Title: Uncharacterized protein, isoform B (BEST:LD19244) in Drosophila melanogaster [Q9VID9]

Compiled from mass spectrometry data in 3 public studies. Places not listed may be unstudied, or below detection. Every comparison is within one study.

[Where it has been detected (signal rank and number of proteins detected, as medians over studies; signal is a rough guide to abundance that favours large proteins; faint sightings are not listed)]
prepupa: rank 2600 of 6900 (1 study)
larva: rank 2500 of 5100 (2 studies, 2100 to 3000)

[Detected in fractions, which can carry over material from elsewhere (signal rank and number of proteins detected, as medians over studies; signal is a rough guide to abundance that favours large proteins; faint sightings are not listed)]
Kc167 cells, nucleus: rank 130 of 3600 (1 study)